# bolA family member 2 (bola2) in Xenopus tropicalis

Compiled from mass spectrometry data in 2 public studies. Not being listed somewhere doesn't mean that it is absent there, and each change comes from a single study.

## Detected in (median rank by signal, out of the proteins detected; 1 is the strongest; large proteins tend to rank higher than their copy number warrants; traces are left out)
- embryo	no. 1100 of 1900 (1 study)
- toe tip	no. 1300 of 2300 (1 study)
- back skin	no. 1400 of 2100 (1 study)